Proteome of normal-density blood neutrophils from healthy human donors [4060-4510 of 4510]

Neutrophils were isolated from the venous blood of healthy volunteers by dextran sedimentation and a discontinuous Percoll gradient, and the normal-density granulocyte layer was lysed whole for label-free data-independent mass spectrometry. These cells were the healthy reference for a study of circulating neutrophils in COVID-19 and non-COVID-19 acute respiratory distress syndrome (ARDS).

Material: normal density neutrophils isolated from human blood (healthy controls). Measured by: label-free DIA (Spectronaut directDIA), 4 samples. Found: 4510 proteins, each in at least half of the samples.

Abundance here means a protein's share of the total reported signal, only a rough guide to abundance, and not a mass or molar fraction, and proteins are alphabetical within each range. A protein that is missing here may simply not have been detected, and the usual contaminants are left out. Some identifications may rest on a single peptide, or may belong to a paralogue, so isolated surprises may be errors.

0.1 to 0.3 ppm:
ACTG2 [P63267]
AGO2 [Q9UKV8]
AKTIP [Q9H8T0]
ALDH18A1 [P54886]
ANKRD27 [Q96NW4]
APOO [Q9BUR5]
ARID2 [Q68CP9]
ARSD [P51689]
ASCC2 [Q9H1I8]
ATG16L2 [Q8NAA4]
ATRN [O75882]
ATXN10 [Q9UBB4]
B3GLCT [Q6Y288]
BCCIP [Q9P287]
BCS1L [Q9Y276]
BET1 [O15155]
BIRC3/BIRC2 [Q13489]
BST2 [Q10589]
C17orf75 [Q9HAS0]
C4A [P0C0L4]
C9orf72 [Q96LT7]
CAMK1 [Q14012]
CAPN3 [P20807]
CASP9 [P55211]
CCN3 [P48745]
CCPG1 [Q9ULG6]
CCR1 [P32246]
CD74 [P04233]
CD9 [P21926]
CDK14/CDK16 [O94921]
CDK19 [Q9BWU1]
CEACAM21 [Q3KPI0]
CENPV [Q7Z7K6]
CHM [P24386]
CLPP [Q16740]
CNOT10 [Q9H9A5]
CNOT7 [Q9UIV1]
COX20 [Q5RI15]
CPEB4 [Q17RY0]
CRTC2 [Q53ET0]
CWC27 [Q6UX04]
CXCL12 [P48061]
CYP1B1 [Q16678]
DCAF11 [Q8TEB1]
DCUN1D5 [Q9BTE7]
DOCK10 [Q96BY6]
DOLPP1 [Q86YN1]
DPM3 [Q9P2X0]
DTNBP1 [Q96EV8]
DYM [Q7RTS9]
EDC3 [Q96F86]
EMC10 [Q5UCC4]
ENOSF1 [Q7L5Y1]
ERC2/ERC1 [O15083]
ERGIC2 [Q96RQ1]
EVL [Q9UI08]
EXOSC7 [Q15024]
EXOSC9 [Q06265]
F2 [P00734]
FAHD2A [Q96GK7]
FAM114A1 [Q8IWE2]
FAM151B [Q6UXP7]
FAM53C [Q9NYF3]
FAM98A [Q8NCA5]
FBXW2 [Q9UKT8]
FGA [P02671]
FGGY [Q96C11]
FIG4 [Q92562]
FOXO3 [O43524]
FTO [Q9C0B1]
FYTTD1 [Q96QD9]
GCC2 [Q8IWJ2]
GDPGP1 [Q6ZNW5]
GID8 [Q9NWU2]
GIGYF2 [Q6Y7W6]
GMEB1 [Q9Y692]
GNPNAT1 [Q96EK6]
GPX7 [Q96SL4]
GSTZ1 [O43708]
GTF2H2/GTF2H2C [Q13888]
GXYLT1 [Q4G148]
H2BC5 [P58876]
HAL [P42357]
HIRA [P54198]
HMBS [P08397]
HMGN3 [Q15651]
HSF1 [Q00613]
HSP90AA2P [Q14568]
IDH3G [P51553]
IDS [P22304]
IFI44L [Q53G44]
IGHM [P01871]
IGLV1-47 [P01700]
INTS10 [Q9NVR2]
INTS12 [Q96CB8]
INTS14 [Q96SY0]
IPO11 [Q9UI26]
IRF5 [Q13568]
ISY1 [Q9ULR0]
ITFG1 [Q8TB96]
JCHAIN [P01591]
KDM1B [Q8NB78]
KDM4B [O94953]
KNG1 [P01042]
KNTC1 [P50748]
LEPROT [O15243]
LEPROTL1 [O95214]
LGALS8 [O00214]
LIN7A/LIN7C [O14910]
LMBR1L/LMBR1 [Q6UX01]
LRCH1 [Q9Y2L9]
LZTFL1 [Q9NQ48]
MAP3K8 [P41279]
MAPKAP1 [Q9BPZ7]
MCM7 [P33993]
MED15 [Q96RN5]
MICALL1 [Q8N3F8]
MMGT1 [Q8N4V1]
MMUT [P22033]
MORF4L1 [Q9UBU8]
MPC1 [Q9Y5U8]
MPEG1 [Q2M385]
MPV17 [P39210]
MRPS34 [P82930]
MT-CYB [P00156]
MT-ND5 [P03915]
MTF1 [Q14872]
MVK [Q03426]
NCAPH [Q15003]
NCCRP1 [Q6ZVX7]
NDOR1 [Q9UHB4]
NDUFB1 [O75438]
NDUFB5 [O43674]
NDUFB6 [O95139]
NDUFB7 [P17568]
NDUFB8 [O95169]
NLRP12 [P59046]
NSD3 [Q9BZ95]
NTMT1 [Q9BV86]
OMA1 [Q96E52]
PARG [Q86W56]
PICK1 [Q9NRD5]
PIGN [O95427]
PLXDC2 [Q6UX71]
POLD1 [P28340]
POLR2I [P36954]
POT1 [Q9NUX5]
PPCDC [Q96CD2]
PPP1R10 [Q96QC0]
PPP1R11 [O60927]
PRCC [Q92733]
PRSS33 [Q8NF86]
PSME4 [Q14997]
PSPH [P78330]
PTPMT1 [Q8WUK0]
PXMP2 [Q9NR77]
RAB2B [Q8WUD1]
RALGPS2 [Q86X27]
RAPGEF2 [Q9Y4G8]
RCHY1 [Q96PM5]
RFC1 [P35251]
RFC3 [P40938]
RFX1 [P22670]
RGS3 [P49796]
RNASE7 [Q9H1E1]
RNF123 [Q5XPI4]
ROMO1 [P60602]
RPRD2 [Q5VT52]
RPS4Y1 [P22090]
RRAS [P10301]
RTN2 [O75298]
SAP30 [O75446]
SCAF11 [Q99590]
SCRN3 [Q0VDG4]
SDHC [Q99643]
SENP8 [Q96LD8]
SH3BP5L [Q7L8J4]
SIGLEC7 [Q9Y286]
SIK3 [Q9Y2K2]
SIN3B [O75182]
SIRPB2 [Q5JXA9]
SLC25A52/SLC25A51 [Q3SY17]
SLC33A1 [O00400]
SLC35B1 [P78383]
SLC38A10 [Q9HBR0]
SLC4A1 [P02730]
SLC9A6 [Q92581]
SLIRP [Q9GZT3]
SMIM11 [P58511]
SNRNP27 [Q8WVK2]
SNX14 [Q9Y5W7]
SPG11 [Q96JI7]
SPRYD7 [Q5W111]
STARD3 [Q14849]
STRADA [Q7RTN6]
STX18 [Q9P2W9]
STX6 [O43752]
SYTL5 [Q8TDW5]
TAF6 [P49848]
TBC1D10A [Q9BXI6]
TBL2 [Q9Y4P3]
TCP11L1 [Q9NUJ3]
TDP1 [Q9NUW8]
TGFBR1 [P36897]
TLR5 [O60602]
TMEM106B [Q9NUM4]
TMEM38B [Q9NVV0]
TMX2 [Q9Y320]
TPK1 [Q9H3S4]
TRIM38 [O00635]
TSC2 [P49815]
TTC9C [Q8N5M4]
TUBGCP4 [Q9UGJ1]
TWF1 [Q12792]
UBR7 [Q8N806]
USP19 [O94966]
WASH6P [Q9NQA3]
XPO5 [Q9HAV4]
YAF2 [Q8IY57]
ZC3HC1 [Q86WB0]
ZER1 [Q7Z7L7]
ZFAND1 [Q8TCF1]
ZNFX1 [Q9P2E3]

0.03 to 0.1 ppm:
ABHD11 [Q8NFV4]
ABTB1 [Q969K4]
ACP6 [Q9NPH0]
AFDN [P55196]
AGT [P01019]
AKAP8 [O43823]
ALG12 [Q9BV10]
ANAPC1 [Q9H1A4]
ANAPC4 [Q9UJX5]
APTX [Q7Z2E3]
ARAP2 [Q8WZ64]
ARFRP1 [Q13795]
ARID4A [P29374]
ARL6IP4 [Q66PJ3]
ATRX [P46100]
BANP [Q8N9N5]
BPIFA1 [Q9NP55]
C19orf53 [Q9UNZ5]
C4B [P0C0L5]
C8orf82 [Q6P1X6]
CACUL1 [Q86Y37]
CC2D1A [Q6P1N0]
CCDC97 [Q96F63]
CD38 [P28907]
CDC123 [O75794]
CENPK [Q9BS16]
CEP250 [Q9BV73]
COG5 [Q9UP83]
COG8 [Q96MW5]
COMTD1 [Q86VU5]
CPTP [Q5TA50]
CSGALNACT1 [Q8TDX6]
CUX1 [P39880]
CYB5R2 [Q6BCY4]
DBT [P11182]
DCP1A [Q9NPI6]
DHX16 [O60231]
DNAJA4 [Q8WW22]
DNAJB12 [Q9NXW2]
DNMT1 [P26358]
DUSP12 [Q9UNI6]
DYNC1LI2 [O43237]
EIF1B [O60739]
EIF2D [P41214]
ELP1 [O95163]
ERG [P11308]
ETV6 [P41212]
F5 [P12259]
FAHD1 [Q6P587]
FGB [P02675]
FIBP [O43427]
FKBP11 [Q9NYL4]
FRY [Q5TBA9]
FSTL3 [O95633]
FXN [Q16595]
HEATR5A [Q86XA9]
HIGD1A [Q9Y241]
HOMER3 [Q9NSC5]
HSP90AB4P [Q58FF6]
IGHV3-23/IGHV3-30/IGHV3-30-5 [P01764]
IGKV3-20 [P01619]
IGLL5/IGLC1 [B9A064]
ING1 [Q9UK53]
INTS9 [Q9NV88]
KMT2D [O14686]
KYAT1 [Q16773]
L2HGDH [Q9H9P8]
LARP4B [Q92615]
LPL [P06858]
LRP10 [Q7Z4F1]
MALT1 [Q9UDY8]
MAN2A2 [P49641]
MAP3K4 [Q9Y6R4]
MCCC2 [Q9HCC0]
MED24 [O75448]
MED4 [Q9NPJ6]
MRPL14 [Q6P1L8]
MRPL4 [Q9BYD3]
MRPL47 [Q9HD33]
MRPL49 [Q13405]
MSH6 [P52701]
NAGLU [P54802]
NCF1C [A8MVU1]
NDUFC2-KCTD14/NDUFC2 [E9PQ53]
NOP9 [Q86U38]
NSMCE3 [Q96MG7]
NUAK2 [Q9H093]
NUDCD3 [Q8IVD9]
OCRL [Q01968]
ORC2 [Q13416]
PAFAH2 [Q99487]
PEX19 [P40855]
PI4K2A [Q9BTU6]
PIGR [P01833]
PM20D2 [Q8IYS1]
PMF1 [Q6P1K2]
POM121C/POM121 [A8CG34]
PPOX [P50336]
PRXL2A [Q9BRX8]
RAPGEF1 [Q13905]
RBM38 [Q9H0Z9]
RCN2 [Q14257]
RETSAT [Q6NUM9]
REXO2 [Q9Y3B8]
RHOB [P62745]
RICTOR [Q6R327]
RMND5A [Q9H871]
RPAP3 [Q9H6T3]
RPRD1A [Q96P16]
S100A14 [Q9HCY8]
SAAL1 [Q96ER3]
SCGB1D2 [O95969]
SEPSECS [Q9HD40]
SERPINA12 [Q8IW75]
SERPINA7 [P05543]
SF3B5 [Q9BWJ5]
SHARPIN [Q9H0F6]
SLC22A4 [Q9H015]
SLC26A6 [Q9BXS9]
SLC48A1 [Q6P1K1]
SMAD4 [Q13485]
SMARCA4 [P51532]
SMUG1 [Q53HV7]
SNX10 [Q9Y5X0]
SNX4 [O95219]
SSH1 [Q8WYL5]
STARD5 [Q9NSY2]
STAU2 [Q9NUL3]
SUGP2 [Q8IX01]
SYAP1 [Q96A49]
SYVN1 [Q86TM6]
SZT2 [Q5T011]
TARBP1 [Q13395]
TBC1D14 [Q9P2M4]
TBC1D23 [Q9NUY8]
TFIP11 [Q9UBB9]
TIMM9 [Q9Y5J7]
TK2 [O00142]
TLR6 [Q9Y2C9]
TMEM102 [Q8N9M5]
TNFSF13B [Q9Y275]
TOE1 [Q96GM8]
TOMM7 [Q9P0U1]
TRANK1 [O15050]
TTYH3 [Q9C0H2]
UAP1 [Q16222]
UAP1L1 [Q3KQV9]
UBAC1 [Q9BSL1]
UBE3A [Q05086]
UBE4B [O95155]
WDR45 [Q9Y484]
XAF1 [Q6GPH4]
XYLB [O75191]
YEATS4 [O95619]
ZC3H13 [Q5T200]
ZFP36L1 [Q07352]
ZFYVE26 [Q68DK2]
ZFYVE27 [Q5T4F4]
ZNF148 [Q9UQR1]
ZNF414 [Q96IQ9]
ZNF438 [Q7Z4V0]

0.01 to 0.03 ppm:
APOBEC3F [Q8IUX4]
ARHGEF40 [Q8TER5]
ATP13A2 [Q9NQ11]
CERK [Q8TCT0]
CERS6 [Q6ZMG9]
CNST [Q6PJW8]
COG1 [Q8WTW3]
CSF3R [Q99062]
CXCL8 [P10145]
DLG1 [Q12959]
DNAJC10 [Q8IXB1]
GINS3 [Q9BRX5]
GLS [O94925]
GNAZ [P19086]
HECTD1 [Q9ULT8]
HMGXB4 [Q9UGU5]
HUS1 [O60921]
IFIH1 [Q9BYX4]
IFRD1 [O00458]
IPO8 [O15397]
IRAK1 [P51617]
KBTBD7 [Q8WVZ9]
MAN1A1 [P33908]
MAPK8IP3 [Q9UPT6]
MIDEAS [Q6PJG2]
MRPL44 [Q9H9J2]
NAPB [Q9H115]
NAT10 [Q9H0A0]
NLRC5 [Q86WI3]
NOL9 [Q5SY16]
NRDE2 [Q9H7Z3]
NT5DC3 [Q86UY8]
P3H1 [Q32P28]
PGPEP1 [Q9NXJ5]
PKNOX1 [P55347]
PSMG3 [Q9BT73]
SENP1 [Q9P0U3]
SLC22A15 [Q8IZD6]
SLC36A4 [Q6YBV0]
SPAG7 [O75391]
SUPT3H [O75486]
TBCK [Q8TEA7]
TERF1 [P54274]
THOC5 [Q13769]
TMEM41B [Q5BJD5]
ZYG11B [Q9C0D3]

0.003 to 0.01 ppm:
BSCL2 [Q96G97]
CCNL1 [Q9UK58]
CPD [O75976]
DCTPP1 [Q9H773]
DDX19A [Q9NUU7]
EIF4EBP2 [Q13542]
GALNT4 [Q8N4A0]
H2BC11 [P06899]
H2BC3 [P33778]
MT2A/MT1E/MT1G/… [P02795]
PLCL1 [Q15111]
PLEKHM2 [Q8IWE5]
RRP12 [Q5JTH9]
TFRC [P02786]
USP18 [Q9UMW8]
ZNF746 [Q6NUN9]

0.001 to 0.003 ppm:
DHRS9 [Q9BPW9]
GIMAP8 [Q8ND71]
HGF [P14210]
JAK3 [P52333]
TELO2 [Q9Y4R8]